Mus musculus Aplp1 – Amyloid beta precursor like protein 1 [Q03157]

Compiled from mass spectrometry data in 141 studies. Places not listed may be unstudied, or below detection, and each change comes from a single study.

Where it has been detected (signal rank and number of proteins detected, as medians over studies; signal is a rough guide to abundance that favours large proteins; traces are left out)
• cerebrospinal fluid; no. 24 of 900 (8 studies, middle half 22 to 37)
• blood plasma; no. 410 of 1400 (2 studies, 290 to 520)
• brain interstitial fluid; no. 300 of 510 (1 study)
• primary neurons; no. 1700 of 9200 (1 study)
• hypothalamus; no. 1500 of 6200 (6 studies, 1000 to 2600)
• hippocampus; no. 1900 of 4900 (30 studies, middle half 1600 to 2400)
• striatum; no. 2100 of 5700 (7 studies, 1500 to 3500)
• frontal cortex; no. 2000 of 5400 (2 studies, 1500 to 2500)
• brain; no. 2100 of 5700 (34 studies, middle half 1700 to 2200)
• nucleus accumbens; no. 2100 of 5400 (1 study)
• cortex; no. 1800 of 4200 (3 studies, 1700 to 2600)
• Purkinje cells; no. 1500 of 2600 (1 study)
• astrocytes; no. 2300 of 6200 (1 study)
• prefrontal cortex; no. 2200 of 5600 (4 studies, 1800 to 2800)
• hippocampal CA pyramidal cell layer; no. 1900 of 3800 (1 study)
• thalamus; no. 2900 of 8800 (1 study)
• cerebral cortex; no. 2200 of 5000 (13 studies, middle half 1500 to 2600)
• cortical neurons; no. 2600 of 6900 (3 studies, 2200 to 3400)
• corpus callosum; no. 2400 of 5100 (2 studies, 2300 to 2400)
• olfactory bulb; no. 2500 of 5200 (2 studies, 2100 to 2900)
• brainstem; no. 2400 of 5000 (2 studies, 2000 to 2900)
• dentate gyrus; no. 2200 of 3800 (2 studies, 1400 to 2900)
• cortico-hippocampal neurons; no. 2200 of 3800 (1 study)
• ventral tegmental area; no. 2100 of 3200 (1 study)
• dentate gyrus granule cell layer; no. 2300 of 3700 (1 study)
• spinal cord; no. 2300 of 3500 (3 studies, 2100 to 2400)
• hippocampal neurons; no. 3400 of 7300 (2 studies, 3300 to 3400)
• cultured hippocampal neurons; no. 2700 of 4400 (1 study)
• forebrain excitatory neurons; no. 2800 of 4700 (1 study)
• embryo head; no. 3600 of 7400 (1 study)
• cerebellum; no. 3600 of 6700 (4 studies, 3200 to 4200)
• pancreatic islets; no. 4100 of 8400 (3 studies, 3200 to 5200)
• midbrain; no. 3500 of 5100 (1 study)
• MIN6 cells; no. 4600 of 8300 (1 study)
• embryonic cerebral cortex; no. 4000 of 6200 (2 studies, 3700 to 4300)
• liver; no. 5300 of 11000 (1 study)
• hippocampal graft (Homo sapiens with Mus musculus); no. 4900 of 7600 (1 study)
• kidney; no. 5800 of 11000 (1 study)
• glomeruli; no. 5700 of 9700 (1 study)

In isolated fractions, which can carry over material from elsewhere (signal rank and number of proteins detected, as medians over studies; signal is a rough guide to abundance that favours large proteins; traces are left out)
• cerebrospinal fluid, depleted of abundant proteins; no. 18 of 220 (1 study)
• primary neurons, culture medium; no. 87 of 470 (1 study)
• cortical cultures, culture medium; no. 340 of 2500 (1 study)
• brain and spinal cord, myelin; no. 690 of 4400 (1 study)
• brain, extracellular vesicles; no. 750 of 3700 (1 study)
• cerebral cortex, cytosol; no. 1300 of 8200 (1 study)
• hippocampus, cytosol; no. 1300 of 7800 (1 study)
• hippocampus, synaptosomes; no. 2400 of 8100 (1 study)

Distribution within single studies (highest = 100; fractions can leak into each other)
• cerebral cortex 100, hippocampus 98, cerebellum 38
• brain 100, liver 33, kidney 26
• brain 100
• dorsal spinal cord 100, sciatic nerve 22, dorsal root ganglion 17
• frontal cortex 100, septum 94, striatum 93, hippocampus 91, down to cerebellum 34

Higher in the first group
• homozygous BACE1 D289N knock-in vs wild type, in primary cortical neurons from E16 mouse embryos, cultured 6 days in vitro: 2.7x (n=5)
• homozygous BACE1 D289N knock-in vs heterozygous knock-in, in primary cortical neurons from E16 mouse embryos, cultured 6 days in vitro: 2.4x (n=5)
• Mfn2 knockout vs control, at 8 weeks, in YFP-high sorted Purkinje neurons of mice: 3.9x (n=3)

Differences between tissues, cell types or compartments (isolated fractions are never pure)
• isolated brain endothelial cells vs full brain tissue, in Mus musculus: 18x lower (n=4)
• cerebellum vs frontal cortex, in Mus musculus: 2.9x lower (n=8)
• dorsal spinal cord vs dorsal root ganglia, in Mus musculus: 5.4x higher (n=6)
• kidney vs brain, in Mus musculus: 3.9x lower (n=2)
• liver vs brain, in Mus musculus: 3.1x lower (n=2)

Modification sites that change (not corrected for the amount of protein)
• S219 O-GalNAc glycosylation (Q03157): Galnt3 knockout vs wild type, in submandibular gland of six-month-old male mice: 1.9x lower (n=2)